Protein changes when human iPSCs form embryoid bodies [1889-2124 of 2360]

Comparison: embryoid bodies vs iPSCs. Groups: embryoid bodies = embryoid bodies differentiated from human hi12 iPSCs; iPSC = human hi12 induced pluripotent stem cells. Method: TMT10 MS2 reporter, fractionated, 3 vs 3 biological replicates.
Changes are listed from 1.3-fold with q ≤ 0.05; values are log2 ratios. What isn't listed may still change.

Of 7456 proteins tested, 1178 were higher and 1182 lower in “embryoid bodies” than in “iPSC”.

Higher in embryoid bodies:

| Symbol | Accession | Protein name | Log2 fold change |
| --- | --- | --- | --- |
| ZBTB1 | Q9Y2K1 | Zinc finger and BTB domain-containing protein 1 | +0.5 |
| EGFL7 | Q9UHF1 | Epidermal growth factor-like protein 7 | +0.5 |
| STMN1 | P16949 | Stathmin | +0.5 |
| RABEP1 | Q15276 | Rab GTPase-binding effector protein 1 | +0.5 |
| SVIL | O95425 | Supervillin | +0.5 |
| NEXN | Q0ZGT2 | Nexilin | +0.5 |
| PEX10 | O60683 | Peroxisome biogenesis factor 10 | +0.5 |
| GPALPP1 | Q8IXQ4 | GPALPP motifs-containing protein 1 | +0.5 |
| RAP2B | P61225 | Ras-related protein Rap-2b | +0.5 |
| ETV3 | P41162 | ETS translocation variant 3 | +0.5 |
| MOB3A | Q96BX8 | MOB kinase activator 3A | +0.5 |
| CDC42EP5 | Q6NZY7 | Cdc42 effector protein 5 | +0.5 |
| DOCK4 | Q8N1I0 | Dedicator of cytokinesis protein 4 | +0.5 |
| CCDC82 | Q8N4S0 | Coiled-coil domain-containing protein 82 | +0.5 |
| FN3K | Q9H479 | Fructosamine-3-kinase | +0.5 |
| TPM1 | Q6ZN40 | Tropomyosin 1 | +0.5 |
| NIPSNAP1 | Q9BPW8 | Protein NipSnap homolog 1 | +0.5 |
| SEC22B | O75396 | Vesicle-trafficking protein SEC22b | +0.5 |
| MAPK12 | P53778 | Mitogen-activated protein kinase 12 | +0.5 |
| VANGL2 | Q9ULK5 | Vang-like protein 2 | +0.5 |
| TTC38 | Q5R3I4 | Tetratricopeptide repeat protein 38 | +0.5 |
| ELF2 | Q15723 | ETS-related transcription factor Elf-2 | +0.5 |
| C1orf174 | Q8IYL3 | UPF0688 protein C1orf174 | +0.5 |
| WDR13 | Q9H1Z4 | WD repeat-containing protein 13 | +0.5 |
| NDUFB9 | Q9Y6M9 | NADH dehydrogenase [ubiquinone] 1 beta subcomplex subunit 9 | +0.5 |
| SMARCA4 | P51532 | SWI/SNF-related matrix-associated actin-dependent regulator of chromatin subfamily A member 4 | +0.5 |
| TBC1D20 | Q96BZ9 | TBC1 domain family member 20 | +0.5 |
| TPM4 | P67936 | Tropomyosin alpha-4 chain | +0.5 |
| YIPF5 | Q969M3 | Protein YIPF5 | +0.5 |
| NRAS | P01111 | GTPase NRas | +0.5 |
| CANT1 | Q8WVQ1 | Soluble calcium-activated nucleotidase 1 | +0.5 |
| ABI2 | Q9NYB9 | Abl interactor 2 | +0.5 |
| ESYT2 | A0FGR8 | Extended synaptotagmin-2 | +0.5 |
| PLXNA1 | Q9UIW2 | Plexin-A1 | +0.5 |
| IMPA1 | P29218 | Inositol monophosphatase 1 | +0.5 |
| TNRC18 | O15417 | Trinucleotide repeat-containing gene 18 protein | +0.5 |
| PHF8 | Q9UPP1 | Histone lysine demethylase PHF8 | +0.5 |
| BORCS5 | Q969J3 | BLOC-1-related complex subunit 5 | +0.5 |
| SPG21 | Q9NZD8 | Maspardin | +0.5 |
| DEPDC5 | O75140 | GATOR1 complex protein DEPDC5 | +0.5 |
| SELENON | Q9NZV5 | Selenoprotein N | +0.5 |
| TDRD7 | Q8NHU6 | Tudor domain-containing protein 7 | +0.5 |
| CDS2 | O95674 | Phosphatidate cytidylyltransferase 2 | +0.5 |
| AAMDC | Q9H7C9 | Mth938 domain-containing protein | +0.5 |
| DNASE2 | O00115 | Deoxyribonuclease-2-alpha | +0.5 |
| GABPB1 | Q06547 | GA-binding protein subunit beta-1 | +0.4 |
| RFX1 | P22670 | MHC class II regulatory factor RFX1 | +0.4 |
| SAE1 | Q9UBE0 | SUMO-activating enzyme subunit 1 | +0.4 |
| ALAD | P13716 | Delta-aminolevulinic acid dehydratase | +0.4 |
| ECE1 | P42892 | Endothelin-converting enzyme 1 | +0.4 |
| IAH1 | Q2TAA2 | Isoamyl acetate-hydrolyzing esterase 1 homolog | +0.4 |
| PAFAH1B3 | Q15102 | Platelet-activating factor acetylhydrolase IB subunit alpha1 | +0.4 |
| PTK7 | Q13308 | Inactive tyrosine-protein kinase 7 | +0.4 |
| SNIP1 | Q8TAD8 | Smad nuclear-interacting protein 1 | +0.4 |
| DPYSL2 | A0A1C7CYX9 | Dihydropyrimidinase-related protein 2 | +0.4 |
| ACBD7 | Q8N6N7 | Acyl-CoA-binding domain-containing protein 7 | +0.4 |
| ABCD1 | P33897 | ATP-binding cassette sub-family D member 1 | +0.4 |
| VPS13C | Q709C8 | Intermembrane lipid transfer protein VPS13C | +0.4 |
| HIRIP3 | Q9BW71 | HIRA-interacting protein 3 | +0.4 |
| IFT172 | Q9UG01 | Intraflagellar transport protein 172 homolog | +0.4 |
| KIF1B | O60333 | Kinesin-like protein KIF1B | +0.4 |
| NONO | Q15233 | Non-POU domain-containing octamer-binding protein | +0.4 |
| DCAF7 | P61962 | DDB1- and CUL4-associated factor 7 | +0.4 |
| MND1 | Q9BWT6 | Meiotic nuclear division protein 1 homolog | +0.4 |
| RFTN1 | Q14699 | Raftlin | +0.4 |
| NARF | Q9UHQ1 | Nuclear prelamin A recognition factor | +0.4 |
| ACTL6A | O96019 | Actin-like protein 6A | +0.4 |
| NSF | P46459 | Vesicle-fusing ATPase | +0.4 |
| RPA2 | P15927 | Replication protein A 32 kDa subunit | +0.4 |
| DPCD | Q9BVM2 | Protein DPCD | +0.4 |
| CERCAM | Q5T4B2 | Inactive glycosyltransferase 25 family member 3 | +0.4 |
| MAPRE1 | Q15691 | Microtubule-associated protein RP/EB family member 1 | +0.4 |
| DYRK1A | Q13627 | Dual specificity tyrosine-phosphorylation-regulated kinase 1A | +0.4 |
| SMARCE1 | Q969G3 | SWI/SNF-related matrix-associated actin-dependent regulator of chromatin subfamily E member 1 | +0.4 |
| ABRAXAS2 | Q15018 | BRISC complex subunit Abraxas 2 | +0.4 |
| ZC3H8 | Q8N5P1 | Zinc finger CCCH domain-containing protein 8 | +0.4 |
| HMGCL | P35914 | Hydroxymethylglutaryl-CoA lyase, mitochondrial | +0.4 |
| CTCF | P49711 | Transcriptional repressor CTCF | +0.4 |
| NBEA | Q8NFP9 | Neurobeachin | +0.4 |
| TSPYL4 | Q9UJ04 | Testis-specific Y-encoded-like protein 4 | +0.4 |
| RERE | Q9P2R6 | Arginine-glutamic acid dipeptide repeats protein | +0.4 |
| MBD3 | O95983 | Methyl-CpG-binding domain protein 3 | +0.4 |
| RBBP9 | O75884 | Serine hydrolase RBBP9 | +0.4 |
| SKP2 | Q13309 | S-phase kinase-associated protein 2 | +0.4 |
| BAZ2B | Q9UIF8 | Bromodomain adjacent to zinc finger domain protein 2B | +0.4 |
| MXRA8 | Q9BRK3 | Matrix remodeling-associated protein 8 | +0.4 |
| DPP7 | Q9UHL4 | Dipeptidyl peptidase 2 | +0.4 |
| MAN2C1 | Q9NTJ4 | Alpha-mannosidase 2C1 | +0.4 |
| WIZ | O95785 | Protein Wiz | +0.4 |
| PPFIBP1 | Q86W92 | Liprin-beta-1 | +0.4 |
| TFIP11 | Q9UBB9 | Tuftelin-interacting protein 11 | +0.4 |
| MIS12 | Q9H081 | Protein MIS12 homolog | +0.4 |
| ECI1 | P42126 | Enoyl-CoA delta isomerase 1, mitochondrial | +0.4 |
| CMPK1 | P30085 | UMP-CMP kinase | +0.4 |
| TRRAP | Q9Y4A5 | Transformation/transcription domain-associated protein | +0.4 |
| PYM1 | Q9BRP8 | Partner of Y14 and mago | +0.4 |
| SGSH | P51688 | N-sulphoglucosamine sulphohydrolase | +0.4 |
| BCL7C | Q8WUZ0 | B-cell CLL/lymphoma 7 protein family member C | +0.4 |
| ARID2 | Q68CP9 | AT-rich interactive domain-containing protein 2 | +0.4 |
| HPF1 | Q9NWY4 | Histone PARylation factor 1 | +0.4 |
| ANGPTL2 | Q9UKU9 | Angiopoietin-related protein 2 | +0.4 |
| FBXO21 | O94952 | F-box only protein 21 | +0.4 |
| RB1 | P06400 | Retinoblastoma-associated protein | +0.4 |
| PCBP3 | P57721 | Poly(rC)-binding protein 3 | +0.4 |
| PPT1 | P50897 | Palmitoyl-protein thioesterase 1 | +0.4 |
| PTP4A2 | Q12974 | Protein tyrosine phosphatase type IVA 2 | +0.4 |
| CALD1 | Q05682 | Caldesmon | +0.4 |
| GAB2 | Q9UQC2 | GRB2-associated-binding protein 2 | +0.4 |
| COX7C | P15954 | Cytochrome c oxidase subunit 7C, mitochondrial | +0.4 |
| DCAF16 | Q9NXF7 | DDB1- and CUL4-associated factor 16 | +0.4 |
| DCTN4 | Q9UJW0 | Dynactin subunit 4 | +0.4 |
| ATP7A | Q04656 | Copper-transporting ATPase 1 | +0.4 |
| SESTD1 | Q86VW0 | SEC14 domain and spectrin repeat-containing protein 1 | +0.4 |
| BPGM | P07738 | Bisphosphoglycerate mutase | +0.4 |
| KIF4A | O95239 | Chromosome-associated kinesin KIF4A | +0.4 |
| NECTIN2 | Q92692 | Nectin-2 | +0.4 |
| LIN9 | Q5TKA1 | Protein lin-9 homolog | +0.4 |
| KANSL3 | Q9P2N6 | KAT8 regulatory NSL complex subunit 3 | +0.4 |

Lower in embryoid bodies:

| Gene | Protein id | Description | Log2 fold change |
| --- | --- | --- | --- |
| TBC1D15 | Q8TC07 | TBC1 domain family member 15 | -0.5 |
| KIF11 | P52732 | Kinesin-like protein KIF11 | -0.5 |
| RRS1 | Q15050 | Ribosome biogenesis regulatory protein homolog | -0.5 |
| PCYT1B | Q9Y5K3 | Choline-phosphate cytidylyltransferase B | -0.5 |
| PKN1 | Q16512 | Serine/threonine-protein kinase N1 | -0.5 |
| DNMT3A | Q9Y6K1 | DNA (cytosine-5)-methyltransferase 3A | -0.5 |
| FBLIM1 | Q8WUP2 | Filamin-binding LIM protein 1 | -0.5 |
| MRPS6 | P82932 | Small ribosomal subunit protein bS6m | -0.5 |
| NIFK | Q9BYG3 | MKI67 FHA domain-interacting nucleolar phosphoprotein | -0.5 |
| DDX54 | Q8TDD1 | ATP-dependent RNA helicase DDX54 | -0.5 |
| BET1L | Q9NYM9 | BET1-like protein | -0.5 |
| MYO10 | Q9HD67 | Unconventional myosin-X | -0.5 |
| AFG2B | Q9BVQ7 | ATPase family gene 2 protein homolog B | -0.5 |
| ESPL1 | Q14674 | Separin | -0.5 |
| EIF2D | P41214 | Eukaryotic translation initiation factor 2D | -0.5 |
| CD55 | P08174 | Complement decay-accelerating factor | -0.5 |
| MTFP1 | Q9UDX5 | Mitochondrial fission process protein 1 | -0.5 |
| TRMT1 | Q9NXH9 | tRNA (guanine(26)-N(2))-dimethyltransferase | -0.5 |
| LYAR | Q9NX58 | Cell growth-regulating nucleolar protein | -0.5 |
| MMGT1 | Q8N4V1 | ER membrane protein complex subunit 5 | -0.5 |
| SIPA1 | Q96FS4 | Signal-induced proliferation-associated protein 1 | -0.5 |
| RPL7L1 | Q6DKI1 | Ribosomal protein uL30-like | -0.5 |
| AHSA1 | O95433 | Activator of 90 kDa heat shock protein ATPase homolog 1 | -0.5 |
| LIAS | O43766 | Lipoyl synthase, mitochondrial | -0.5 |
| MAN1B1 | Q9UKM7 | Endoplasmic reticulum mannosyl-oligosaccharide 1,2-alpha-mannosidase | -0.5 |
| CISD1 | Q9NZ45 | CDGSH iron-sulfur domain-containing protein 1 | -0.5 |
| BOP1 | Q14137 | Ribosome biogenesis protein BOP1 | -0.5 |
| KIAA0930 | Q6ICG6 | Uncharacterized protein KIAA0930 | -0.5 |
| HGFAC | Q04756 | Hepatocyte growth factor activator serine protease | -0.5 |
| POLR2H | P52434 | DNA-directed RNA polymerases I, II, and III subunit RPABC3 | -0.4 |
| TTF2 | Q9UNY4 | Transcription termination factor 2 | -0.4 |
| MAT2B | Q9NZL9 | Methionine adenosyltransferase 2 subunit beta | -0.4 |
| SMG7 | Q92540 | Nonsense-mediated mRNA decay factor SMG7 | -0.4 |
| CMAS | Q8NFW8 | N-acylneuraminate cytidylyltransferase | -0.4 |
| FEZ2 | Q9UHY8 | Fasciculation and elongation protein zeta-2 | -0.4 |
| MTG1 | Q9BT17 | Mitochondrial ribosome-associated GTPase 1 | -0.4 |
| TOMM70 | O94826 | Mitochondrial import receptor subunit TOM70 | -0.4 |
| MFN1 | Q8IWA4 | Mitofusin-1 | -0.4 |
| NUFIP1 | Q9UHK0 | FMR1-interacting protein NUFIP1 | -0.4 |
| NSUN2 | Q08J23 | RNA cytosine C(5)-methyltransferase NSUN2 | -0.4 |
| TRMT44 | Q8IYL2 | Probable tRNA (uracil-O(2)-)-methyltransferase | -0.4 |
| SLC25A4 | P12235 | ADP/ATP translocase 1 | -0.4 |
| CTTNBP2 | Q8WZ74 | Cortactin-binding protein 2 | -0.4 |
| RALA | P11233 | Ras-related protein Ral-A | -0.4 |
| TWF2 | Q6IBS0 | Twinfilin-2 | -0.4 |
| CAMSAP3 | Q9P1Y5 | Calmodulin-regulated spectrin-associated protein 3 | -0.4 |
| SETD3 | Q86TU7 | Actin-histidine N-methyltransferase | -0.4 |
| SEC63 | Q9UGP8 | Translocation protein SEC63 homolog | -0.4 |
| TALDO1 | P37837 | Transaldolase | -0.4 |
| PHYH | O14832 | Phytanoyl-CoA dioxygenase, peroxisomal | -0.4 |
| CHEK1 | O14757 | Serine/threonine-protein kinase Chk1 | -0.4 |
| RPAP1 | Q9BWH6 | RNA polymerase II-associated protein 1 | -0.4 |
| SHARPIN | Q9H0F6 | Sharpin | -0.4 |
| TDRKH | Q9Y2W6 | Tudor and KH domain-containing protein | -0.4 |
| CCZ1/CCZ1B | P86791 | Vacuolar fusion protein CCZ1 homolog | -0.4 |
| PRMT3 | O60678 | Protein arginine N-methyltransferase 3 | -0.4 |
| PUS7L | Q9H0K6 | Pseudouridylate synthase PUS7L | -0.4 |
| BMP2K | Q9NSY1 | BMP-2-inducible protein kinase | -0.4 |
| ATP5F1C | P36542 | ATP synthase F(1) complex subunit gamma, mitochondrial | -0.4 |
| RPL18 | Q07020 | Large ribosomal subunit protein eL18 | -0.4 |
| RAB35 | Q15286 | Ras-related protein Rab-35 | -0.4 |
| YARS2 | Q9Y2Z4 | Tyrosine--tRNA ligase, mitochondrial | -0.4 |
| TRIM24 | O15164 | Transcription intermediary factor 1-alpha | -0.4 |
| ABCF3 | Q9NUQ8 | ATP-binding cassette sub-family F member 3 | -0.4 |
| GABARAPL2 | P60520 | Gamma-aminobutyric acid receptor-associated protein-like 2 | -0.4 |
| MICU1 | Q9BPX6 | Calcium uptake protein 1, mitochondrial | -0.4 |
| SLC17A5 | Q9NRA2 | Sialin | -0.4 |
| MIPOL1 | Q8TD10 | Mirror-image polydactyly gene 1 protein | -0.4 |
| RNF10 | Q8N5U6 | E3 ubiquitin-protein ligase RNF10 | -0.4 |
| AATF | Q9NY61 | Protein AATF | -0.4 |
| MORF4L2 | Q15014 | Mortality factor 4-like protein 2 | -0.4 |
| EXO1 | Q9UQ84 | Exonuclease 1 | -0.4 |
| ARF4 | P18085 | ADP-ribosylation factor 4 | -0.4 |
| XIAP | P98170 | E3 ubiquitin-protein ligase XIAP | -0.4 |
| GARS1 | P41250 | Glycine--tRNA ligase | -0.4 |
| C1QBP | Q07021 | Complement component 1 Q subcomponent-binding protein, mitochondrial | -0.4 |
| MRPS7 | Q9Y2R9 | Small ribosomal subunit protein uS7m | -0.4 |
| EPS8L2 | Q9H6S3 | Epidermal growth factor receptor kinase substrate 8-like protein 2 | -0.4 |
| FBRSL1 | Q9HCM7 | Fibrosin-1-like protein | -0.4 |
| LIN28A | Q9H9Z2 | Protein lin-28 homolog A | -0.4 |
| APIP | Q96GX9 | Methylthioribulose-1-phosphate dehydratase | -0.4 |
| MARS1 | P56192 | Methionine--tRNA ligase, cytoplasmic | -0.4 |
| TNKS | O95271 | Poly [ADP-ribose] polymerase tankyrase-1 | -0.4 |
| PDXDC1 | Q6P996 | Pyridoxal-dependent decarboxylase domain-containing protein 1 | -0.4 |
| RPS16 | P62249 | Small ribosomal subunit protein uS9 | -0.4 |
| MICOS10 | Q5TGZ0 | MICOS complex subunit MIC10 | -0.4 |
| QRSL1 | Q9H0R6 | Glutamyl-tRNA(Gln) amidotransferase subunit A, mitochondrial | -0.4 |
| CYFIP2 | Q96F07 | Cytoplasmic FMR1-interacting protein 2 | -0.4 |
| ATAD3B | Q5T9A4 | ATPase family AAA domain-containing protein 3B | -0.4 |
| KCTD10 | Q9H3F6 | BTB/POZ domain-containing adapter for CUL3-mediated RhoA degradation protein 3 | -0.4 |
| CHML | P26374 | Rab proteins geranylgeranyltransferase component A 2 | -0.4 |
| DAPK1 | P53355 | Death-associated protein kinase 1 | -0.4 |
| HYPK | Q9NX55 | Huntingtin-interacting protein K | -0.4 |
| CWC22 | Q9HCG8 | Pre-mRNA-splicing factor CWC22 homolog | -0.4 |
| ATP2C1 | P98194 | Calcium-transporting ATPase type 2C member 1 | -0.4 |
| NRDC | O43847 | Nardilysin | -0.4 |
| RCHY1 | Q96PM5 | RING finger and CHY zinc finger domain-containing protein 1 | -0.4 |
| HYCC1 | H7C0W7 | Hyccin PI4KA lipid kinase complex subunit 1 | -0.4 |
| ACSS2 | Q9NR19 | Acetyl-coenzyme A synthetase, cytoplasmic | -0.4 |
| PTGES3 | Q15185 | Prostaglandin E synthase 3 | -0.4 |
| OIP5 | O43482 | Protein Mis18-beta | -0.4 |
| PSMG2 | Q969U7 | Proteasome assembly chaperone 2 | -0.4 |
| EIF3L | Q9Y262 | Eukaryotic translation initiation factor 3 subunit L | -0.4 |
| BCCIP | Q9P287 | BRCA2 and CDKN1A-interacting protein | -0.4 |
| ZFYVE21 | Q9BQ24 | Zinc finger FYVE domain-containing protein 21 | -0.4 |
| HPRT1 | P00492 | Hypoxanthine-guanine phosphoribosyltransferase | -0.4 |
| TRIP6 | Q15654 | Thyroid receptor-interacting protein 6 | -0.4 |
| NUDCD1 | Q96RS6 | NudC domain-containing protein 1 | -0.4 |
| HSCB | Q8IWL3 | Iron-sulfur cluster co-chaperone protein HscB | -0.4 |
| POLR1E | Q9GZS1 | DNA-directed RNA polymerase I subunit RPA49 | -0.4 |
| WDR12 | Q9GZL7 | Ribosome biogenesis protein WDR12 | -0.4 |
| MME | P08473 | Neprilysin | -0.4 |
| UQCRQ | O14949 | Cytochrome b-c1 complex subunit 8 | -0.4 |
| MTIF2 | P46199 | Translation initiation factor IF-2, mitochondrial | -0.4 |
| CCDC43 | Q96MW1 | Coiled-coil domain-containing protein 43 | -0.4 |
| METTL26 | Q96S19 | Methyltransferase-like 26 | -0.4 |
| RAB9A | P51151 | Ras-related protein Rab-9A | -0.4 |
| UQCRC1 | P31930 | Cytochrome b-c1 complex subunit 1, mitochondrial | -0.4 |